**Metabolites identified in urine from pregnant women before probiotic supplementation**

Urine was collected from pregnant women before they began a probiotic supplement. The supplement was meant to promote a microbiome associated with lower risk of spontaneous preterm birth. Compounds were separated by reverse-phase liquid chromatography, fragmented in positive ion mode, and named by matching their fragment spectra to reference libraries.

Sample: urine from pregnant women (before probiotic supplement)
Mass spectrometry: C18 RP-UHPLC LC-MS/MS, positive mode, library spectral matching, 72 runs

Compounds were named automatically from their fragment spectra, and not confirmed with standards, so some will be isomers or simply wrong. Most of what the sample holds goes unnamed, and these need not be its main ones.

{"Compound": "Phenylacetylglutamine", "Runs identified in": "72/72"}
{"Compound": "Tryptophan", "Runs identified in": "71/72"}
{"Compound": "N6-Threonylcarbamoyladenosine", "Runs identified in": "67/72"}
{"Compound": "N6-Succinyladenosine", "Runs identified in": "57/72"}
{"Compound": "N1-Methyl-2-pyridone-5-carboxamide", "Runs identified in": "51/72"}
{"Compound": "Tyrosine", "Runs identified in": "51/72"}
{"Compound": "Kynurenic acid", "Runs identified in": "39/72"}
{"Compound": "Phenylalanine", "Runs identified in": "37/72"}
{"Compound": "Riboflavin", "Runs identified in": "36/72"}
{"Compound": "Theobromine", "Runs identified in": "29/72"}
{"Compound": "5-Hydroxyindoleacetic acid", "Runs identified in": "25/72"}
{"Compound": "Histidine", "Runs identified in": "19/72"}
{"Compound": "Tetrahydroharman-3-carboxylic acid", "Runs identified in": "17/72"}
{"Compound": "1,7-Dimethyluric acid", "Runs identified in": "16/72"}
{"Compound": "Kynurenine", "Runs identified in": "16/72"}
{"Compound": "Enterolactone", "Runs identified in": "14/72"}
{"Compound": "Xanthurenic acid", "Runs identified in": "11/72"}
{"Compound": "Indole-3-carboxylic acid", "Runs identified in": "9/72"}
{"Compound": "Pantothenic acid", "Runs identified in": "9/72"}
{"Compound": "Doxylamine", "Runs identified in": "6/72"}
{"Compound": "5-Methyltetrahydrofolic acid", "Runs identified in": "5/72"}
{"Compound": "3-Methylhistidine", "Runs identified in": "4/72"}
{"Compound": "Folic acid", "Runs identified in": "4/72"}

Many of the compounds come from gut bacteria acting on dietary substrates: phenylacetylglutamine comes from microbial phenylalanine breakdown, and enterolactone from plant lignans. Several tryptophan products appear, including kynurenine, kynurenic acid, xanthurenic acid and 5-hydroxyindoleacetic acid. Other compounds reflect diet, prenatal vitamins and medication, including theobromine, the caffeine metabolite 1,7-dimethyluric acid, folic acid and doxylamine, an antihistamine taken for pregnancy nausea.